# orbI, Ornibactin biosynthesis non-ribosomal peptide synthase, Burkholderia cenocepacia [B4E994]

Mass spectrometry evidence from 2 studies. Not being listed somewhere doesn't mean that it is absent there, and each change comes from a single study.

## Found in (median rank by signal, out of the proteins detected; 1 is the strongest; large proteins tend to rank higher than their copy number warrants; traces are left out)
* cultured cells: #620 of 2200 (2 studies, 530 to 700)

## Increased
* pglL deletion vs wild type — Burkholderia cenocepacia K56-2 whole cells grown in LB — 2.2-fold (n=5)
* OGC deletion vs wild type — Burkholderia cenocepacia K56-2 whole cells grown in LB — 2.4-fold (n=5)
* pglL and OGC double deletion vs wild type — Burkholderia cenocepacia K56-2 whole cells grown in LB — 2-fold (n=5)